Lipid changes in mouse bone marrow-derived macrophages after 24 h of TLR9 stimulation

Macrophages differentiated from C57BL/6J mouse bone marrow were treated for 24 h with a TLR9 ligand and compared with macrophages given only a medium change. TLR9 is an endosomal receptor for unmethylated CpG DNA that signals through MyD88. Lipids were quantified per cell by targeted direct-infusion mass spectrometry.

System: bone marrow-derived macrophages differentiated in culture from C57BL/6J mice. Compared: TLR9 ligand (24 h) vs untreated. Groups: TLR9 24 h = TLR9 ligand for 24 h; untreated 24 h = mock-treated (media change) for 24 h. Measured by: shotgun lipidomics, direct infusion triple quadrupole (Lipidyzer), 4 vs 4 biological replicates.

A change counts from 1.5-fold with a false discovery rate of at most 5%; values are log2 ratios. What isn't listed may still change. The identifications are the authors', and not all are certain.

Of 601 compounds compared, 294 were higher and 3 lower in “TLR9 24 h” than in “untreated 24 h”.

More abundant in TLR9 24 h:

| metabolite | log2 fold change | replicates agreeing |
| --- | --- | --- |
| HexCer with a 26:0 acyl chain | +2.1 | 4/4 |
| HexCer with a 26:1 acyl chain | +2.0 | 4/4 |
| Cer 18:1;O2/26:1 | +1.9 | 4/4 |
| HexCer 18:1;O2/16:0 | +1.9 | 4/4 |
| TG 16:1_30:1 | +1.7 | 4/4 |
| DG 16:0_16:0 | +1.7 | 4/4 |
| TG 16:0_28:0 | +1.7 | 4/4 |
| TG 16:0_30:1 | +1.7 | 4/4 |
| TG 16:0_32:2 | +1.6 | 4/4 |
| TG 14:0_32:1 | +1.6 | 4/4 |
| TG 16:0_40:1 | +1.6 | 4/4 |
| DG 14:0_16:0 | +1.6 | 4/4 |
| TG 16:0_30:0 | +1.6 | 4/4 |
| PC 16:0/14:1 | +1.6 | 4/4 |
| TG 16:0_32:0 | +1.6 | 4/4 |
| TG 14:0_30:0 | +1.5 | 4/4 |
| TG 16:1_30:0 | +1.5 | 4/4 |
| PE 16:0/14:1 | +1.5 | 4/4 |
| PE 16:0/20:5 | +1.5 | 4/4 |
| TG 14:0_32:0 | +1.5 | 4/4 |
| PE 16:0/14:0 | +1.5 | 4/4 |
| TG 16:0_32:1 | +1.5 | 4/4 |
| DG 20:0_20:0 | +1.5 | 4/4 |
| PE 14:0/16:1 | +1.4 | 4/4 |
| PE 16:0/16:1 | +1.4 | 4/4 |
| PC 16:0/12:0 | +1.4 | 4/4 |
| PE 16:0/18:3 | +1.4 | 4/4 |
| DG 16:1_18:0 | +1.4 | 4/4 |
| Cer 18:1;O2/16:0 | +1.4 | 4/4 |
| Cer 18:0;O2/16:0 | +1.4 | 4/4 |
| TG 16:1_32:0 | +1.4 | 4/4 |
| TG 20:0_32:0 | +1.4 | 4/4 |
| DG 16:0_16:1 | +1.4 | 4/4 |
| TG 16:1_32:1 | +1.4 | 4/4 |
| PE 14:0/22:5 | +1.4 | 3/3 |
| PE 17:0/16:1 | +1.4 | 4/4 |
| HexCer with a 24:1 acyl chain | +1.3 | 4/4 |
| PE O-16:0/16:0 | +1.3 | 4/4 |
| TG 14:0_31:0 | +1.3 | 4/4 |
| PE 16:0/16:0 | +1.3 | 4/4 |
| TG 18:1_30:1 | +1.3 | 4/4 |
| Hex2Cer 16:0 | +1.3 | 4/4 |
| TG 16:0_38:0 | +1.3 | 4/4 |
| TG 16:0_31:1 | +1.3 | 4/4 |
| TG 16:0_29:0 | +1.3 | 4/4 |
| PE 16:0/22:5 | +1.3 | 3/3 |
| TG 15:0_32:0 | +1.3 | 4/4 |
| TG 16:0_31:0 | +1.3 | 4/4 |
| PE 15:0/22:5 | +1.3 | 4/4 |
| TG 15:0_32:1 | +1.3 | 4/4 |
| PE O-16:0/16:1 | +1.3 | 4/4 |
| TG 18:1_32:2 | +1.3 | 4/4 |
| CE 20:0 | +1.2 | 3/3 |
| TG 12:0_32:1 | +1.2 | 4/4 |
| DG 16:1_16:1 | +1.2 | 4/4 |
| HexCer with a 24:0 acyl chain | +1.2 | 4/4 |
| PE 14:0/18:2 | +1.2 | 4/4 |
| PE 15:0/16:1 | +1.2 | 4/4 |
| PE 18:0/14:1 | +1.2 | 4/4 |
| PE 16:0/20:4 | +1.2 | 4/4 |
| TG 20:0_32:1 | +1.2 | 4/4 |
| PE 17:0/18:2 | +1.2 | 4/4 |
| PE 16:0/18:2 | +1.2 | 4/4 |
| PE 14:0/20:4 | +1.2 | 4/4 |
| TG 14:0_34:2 | +1.2 | 4/4 |
| CE 14:0 | +1.2 | 4/4 |
| PE 18:0/20:5 | +1.2 | 4/4 |
| TG 17:0_32:0 | +1.2 | 4/4 |
| TG 16:1_34:2 | +1.1 | 4/4 |
| PE 16:0/15:0 | +1.1 | 4/4 |
| TG 17:0_32:1 | +1.1 | 4/4 |
| PE 18:1/20:5 | +1.1 | 4/4 |
| TG 18:1_40:1 | +1.1 | 4/4 |
| TG 16:0_34:2 | +1.1 | 4/4 |
| TG 15:0_30:0 | +1.1 | 4/4 |
| DG 18:1_22:5 | +1.1 | 3/3 |
| TG 16:1_31:1 | +1.1 | 4/4 |
| PC 18:1/14:1 | +1.1 | 4/4 |
| DG 16:1_18:1 | +1.1 | 4/4 |
| TG 16:1_31:0 | +1.1 | 4/4 |
| Cer 18:1;O2/14:0 | +1.1 | 4/4 |
| PE 18:0/16:1 | +1.1 | 4/4 |
| PE O-18:0/16:1 | +1.1 | 4/4 |
| TG 16:0_34:3 | +1.1 | 4/4 |
| PE P-16:0/16:1 | +1.1 | 4/4 |
| LPE 16:0 | +1.1 | 4/4 |
| DG 16:0_18:0 | +1.1 | 4/4 |
| LPE 17:0 | +1.0 | 4/4 |
| PE 14:0/18:1 | +1.0 | 4/4 |
| TG 14:0_34:0 | +1.0 | 4/4 |
| PE 18:0/22:5 | +1.0 | 3/3 |
| PE P-14:0/18:0 | +1.0 | 4/4 |
| PE 18:1/16:1 | +1.0 | 4/4 |
| TG 14:0_34:1 | +1.0 | 4/4 |
| DG 16:0_18:1 | +1.0 | 4/4 |
| TG 15:0_34:2 | +1.0 | 4/4 |
| TG 20:0_34:2 | +1.0 | 2/2 |
| TG 20:4_32:0 | +1.0 | 4/4 |
| PE 17:0/18:1 | +1.0 | 4/4 |
| PC 16:0/16:1 | +1.0 | 4/4 |
| PE 16:0/17:0 | +1.0 | 4/4 |
| TG 18:0_30:0 | +1.0 | 4/4 |
| PC 12:0/18:1 | +1.0 | 4/4 |
| TG 14:1_34:0 | +1.0 | 3/3 |
| PE 18:0/15:0 | +1.0 | 4/4 |
| PE 17:0/20:3 | +1.0 | 4/4 |
| TG 16:0_34:1 | +1.0 | 4/4 |
| CE 16:0 | +1.0 | 4/4 |
| TG 16:0_34:0 | +1.0 | 4/4 |
| TG 17:0_34:0 | +1.0 | 4/4 |
| TG 18:0_30:1 | +1.0 | 4/4 |
| TG 12:0_36:4 | +1.0 | 4/4 |
| TG 18:0_32:2 | +1.0 | 4/4 |
| TG 16:0_33:0 | +1.0 | 4/4 |
| TG 18:1_30:0 | +1.0 | 4/4 |
| PE 16:0/22:6 | +1.0 | 4/4 |
| PC 14:0/14:0 | +1.0 | 4/4 |
| CE 15:0 | +1.0 | 4/4 |
| PE 17:0/22:4 | +1.0 | 4/4 |
| CE 18:1 | +1.0 | 4/4 |
| CE 20:3 | +1.0 | 4/4 |
| PC 15:0/16:1 | +0.9 | 4/4 |
| PE O-18:0/20:5 | +0.9 | 4/4 |
| PE 17:0/22:6 | +0.9 | 4/4 |
| TG 18:0_32:0 | +0.9 | 4/4 |
| TG 16:1_34:1 | +0.9 | 4/4 |
| PE 18:0/18:2 | +0.9 | 4/4 |
| FA 15:0 | +0.9 | 4/4 |
| TG 18:1_32:0 | +0.9 | 4/4 |
| CE 20:4 | +0.9 | 4/4 |
| CE 18:2 | +0.9 | 4/4 |
| PE 17:0/20:4 | +0.9 | 4/4 |
| PE O-18:0/18:2 | +0.9 | 4/4 |
| PE P-16:0/18:2 | +0.9 | 4/4 |
| TG 18:1_29:0 | +0.9 | 4/4 |
| TG 15:0_34:1 | +0.9 | 4/4 |
| PE 16:0/22:4 | +0.9 | 4/4 |
| TG 12:0_34:2 | +0.9 | 4/4 |
| PC 18:0/12:0 | +0.9 | 4/4 |
| TG 18:1_28:0 | +0.9 | 4/4 |
| PE 16:0/22:1 | +0.9 | 4/4 |
| PE 18:1/22:5 | +0.9 | 3/3 |
| DG 14:0_18:1 | +0.9 | 4/4 |
| CE 18:0 | +0.9 | 4/4 |
| PE 18:1/14:1 | +0.9 | 4/4 |
| TG 15:0_34:0 | +0.9 | 4/4 |
| TG 20:3_32:0 | +0.9 | 4/4 |
| LPE 16:1 | +0.9 | 4/4 |
| PE 18:1/18:3 | +0.9 | 4/4 |
| PE 18:0/17:0 | +0.9 | 4/4 |
| PC 16:0/16:0 | +0.9 | 4/4 |
| PE 16:0/18:1 | +0.9 | 4/4 |
| PC 16:0/14:0 | +0.9 | 4/4 |
| TG 18:1_32:1 | +0.9 | 4/4 |
| PC 14:0/16:1 | +0.9 | 4/4 |
| CE 18:3 | +0.9 | 4/4 |
| TG 17:0_34:2 | +0.9 | 4/4 |
| TG 16:0_36:4 | +0.9 | 4/4 |
| TG 17:0_30:0 | +0.9 | 4/4 |
| CE 22:6 | +0.9 | 4/4 |
| PE P-14:0/18:1 | +0.9 | 4/4 |
| HexCer with a 22:1 acyl chain | +0.9 | 4/4 |
| PE 18:1/18:2 | +0.9 | 4/4 |
| PE 14:0/22:4 | +0.9 | 4/4 |
| PE P-18:0/20:5 | +0.9 | 4/4 |
| CE 16:1 | +0.9 | 4/4 |
| TG 18:0_31:0 | +0.9 | 4/4 |
| Cer 18:1;O2/24:0 | +0.9 | 4/4 |
| DG 16:0_22:5 | +0.9 | 3/3 |
| PE 18:0/16:0 | +0.9 | 4/4 |
| DG 18:0_22:6 | +0.9 | 4/4 |
| CE 22:5 | +0.8 | 2/2 |
| TG 14:0_33:0 | +0.8 | 4/4 |
| TG 16:0_33:1 | +0.8 | 4/4 |
| CE 20:1 | +0.8 | 3/3 |
| TG 17:0_34:1 | +0.8 | 4/4 |
| PE P-16:0/16:0 | +0.8 | 4/4 |
| PC 18:0/14:1 | +0.8 | 4/4 |
| PE O-16:0/18:2 | +0.8 | 4/4 |
| TG 18:0_32:1 | +0.8 | 4/4 |
| DG 18:0_18:1 | +0.8 | 4/4 |
| PE 17:0/22:5 | +0.8 | 4/4 |
| PC 17:0/16:1 | +0.8 | 4/4 |
| TG 18:1_31:0 | +0.8 | 4/4 |
| DG 16:0_20:4 | +0.8 | 4/4 |
| TG 16:0_40:2 | +0.8 | 4/4 |
| TG 18:2_32:0 | +0.8 | 4/4 |
| CE 17:0 | +0.8 | 4/4 |
| Hex2Cer 24:0 | +0.8 | 4/4 |
| PE P-16:0/20:5 | +0.8 | 4/4 |
| TG 16:1_33:0 | +0.8 | 4/4 |
| TG 20:1_32:0 | +0.8 | 4/4 |
| PE P-18:1/20:5 | +0.8 | 4/4 |
| TG 18:0_28:0 | +0.8 | 4/4 |
| PE 18:2/14:1 | +0.8 | 4/4 |
| PE 18:0/18:3 | +0.8 | 4/4 |
| HexCer with a 22:0 acyl chain | +0.8 | 4/4 |
| TG 20:1_30:0 | +0.8 | 4/4 |
| PE 18:0/14:0 | +0.8 | 4/4 |
| TG 14:0_33:1 | +0.8 | 4/4 |
| PC 16:0/18:2 | +0.8 | 4/4 |
| CE 20:5 | +0.8 | 4/4 |
| TG 20:0_34:1 | +0.8 | 4/4 |
| DG 18:1_22:4 | +0.8 | 4/4 |
| TG 14:0_36:3 | +0.8 | 3/3 |
| PE 18:2/22:5 | +0.8 | 3/3 |
| TG 16:0_36:7 | +0.8 | 4/4 |
| Cer 18:0;O2/24:0 | +0.8 | 4/4 |
| TG 20:4_32:1 | +0.8 | 4/4 |
| TG 16:0_33:2 | +0.8 | 4/4 |
| TG 16:0_37:0 | +0.8 | 4/4 |
| PE P-18:1/22:5 | +0.8 | 3/3 |
| PE 15:0/18:1 | +0.8 | 4/4 |
| PC 20:0/16:1 | +0.8 | 4/4 |
| TG 18:1_31:1 | +0.7 | 4/4 |
| TG 12:0_34:1 | +0.7 | 4/4 |
| PE P-16:1/18:1 | +0.7 | 4/4 |
| TG 20:1_32:1 | +0.7 | 4/4 |
| PE O-18:0/18:1 | +0.7 | 4/4 |
| PE 18:1/20:4 | +0.7 | 4/4 |
| PE O-16:0/18:0 | +0.7 | 4/4 |
| PE O-16:0/18:1 | +0.7 | 4/4 |
| TG 16:1_34:0 | +0.7 | 4/4 |
| DG 16:0_22:6 | +0.7 | 4/4 |
| LPE 18:0 | +0.7 | 4/4 |
| PE 16:0/20:3 | +0.7 | 4/4 |
| PE 18:0/22:6 | +0.7 | 4/4 |
| PC 18:0/16:1 | +0.7 | 4/4 |
| PC 15:0/18:2 | +0.7 | 4/4 |
| TG 16:0_38:1 | +0.7 | 4/4 |
| TG 14:1_34:3 | +0.7 | 2/2 |
| DG 14:0_16:1 | +0.7 | 4/4 |
| PE 18:2/20:1 | +0.7 | 4/4 |
| TG 14:1_34:1 | +0.7 | 4/4 |
| PE P-18:1/18:2 | +0.7 | 4/4 |
| PE P-18:0/16:1 | +0.7 | 4/4 |
| PC 17:0/18:1 | +0.7 | 4/4 |
| TG 20:3_32:1 | +0.7 | 2/2 |
| PC 16:0/22:5 | +0.7 | 4/4 |
| TG 16:0_35:0 | +0.7 | 4/4 |
| DG 16:0_18:2 | +0.7 | 4/4 |
| Cer 18:1;O2/20:0 | +0.7 | 4/4 |
| PC 18:1/16:1 | +0.7 | 4/4 |
| PE P-18:0/18:2 | +0.7 | 4/4 |
| PE P-16:0/18:0 | +0.7 | 4/4 |
| TG 16:0_36:0 | +0.7 | 4/4 |
| PE 18:2/16:1 | +0.7 | 4/4 |
| TG 12:0_36:3 | +0.7 | 4/4 |
| PE P-16:0/22:5 | +0.7 | 3/3 |
| PC 16:0/22:4 | +0.7 | 4/4 |
| Cer 18:1;O2/22:1 | +0.7 | 4/4 |
| PC 16:0/22:6 | +0.7 | 4/4 |
| PE O-18:0/18:0 | +0.7 | 4/4 |
| PE P-18:2/18:2 | +0.7 | 4/4 |
| PE P-16:0/18:1 | +0.7 | 4/4 |
| TG 18:2_32:1 | +0.7 | 4/4 |
| PE O-16:0/20:5 | +0.7 | 4/4 |
| PC 18:2/16:1 | +0.7 | 4/4 |
| TG 12:0_34:0 | +0.7 | 4/4 |
| PE P-18:1/16:1 | +0.7 | 4/4 |
| TG 16:0_36:3 | +0.7 | 4/4 |
| PE 18:0/22:4 | +0.7 | 4/4 |
| Cer 18:0;O2/22:0 | +0.7 | 4/4 |
| PE P-18:2/20:4 | +0.7 | 4/4 |
| HexCer 18:1;O2/18:0 | +0.7 | 4/4 |
| TG 15:0_36:1 | +0.6 | 4/4 |
| DG 18:1_22:6 | +0.6 | 4/4 |
| DG 18:1_20:1 | +0.6 | 4/4 |
| PE 18:0/18:1 | +0.6 | 4/4 |
| TG 22:5_32:1 | +0.6 | 3/3 |
| SM 18:1;O2/26:1 | +0.6 | 4/4 |
| LPE 18:2 | +0.6 | 4/4 |
| PE 18:2/20:2 | +0.6 | 3/3 |
| TG 22:6_32:1 | +0.6 | 4/4 |
| PC 16:0/18:1 | +0.6 | 4/4 |
| PE 16:0/22:2 | +0.6 | 4/4 |
| PE 18:0/20:4 | +0.6 | 4/4 |
| TG 14:0_36:0 | +0.6 | 4/4 |
| TG 18:0_33:0 | +0.6 | 4/4 |
| TG 18:1_29:1 | +0.6 | 2/2 |
| PE P-18:0/22:5 | +0.6 | 3/3 |
| SM 18:1;O2/26:0 | +0.6 | 4/4 |
| PE 18:1/22:6 | +0.6 | 4/4 |
| Cer 18:1;O2/18:0 | +0.6 | 4/4 |
| PE 18:1/22:1 | +0.6 | 4/4 |
| PC 16:0/22:1 | +0.6 | 4/4 |
| TG 14:0_36:1 | +0.6 | 4/4 |
| TG 22:6_32:0 | +0.6 | 4/4 |
| PE 18:2/18:2 | +0.6 | 4/4 |

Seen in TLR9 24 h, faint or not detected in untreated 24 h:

| metabolite | replicates detected |
| --- | --- |
| HexCer 18:1;O2/14:0 | 4/4 |
| TG 14:1_32:0 | 4/4 |
| TG 14:1_32:1 | 4/4 |
| TG 16:0_42:6 | 4/4 |
| TG 16:1_28:0 | 4/4 |

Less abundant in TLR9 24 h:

| compound | log2 fold change | replicates agreeing |
| --- | --- | --- |
| TG 20:5_36:2 | -1.3 | 2/2 |
| TG 22:5_36:1 | -0.6 | 2/2 |
| TG 18:1_40:5 | -0.6 | 3/3 |

Very-long-chain hexosylceramides and ceramides, together with diacylglycerols and triacylglycerols made of myristate and palmitate, lead the increases. A few polyunsaturated triacylglycerols decrease.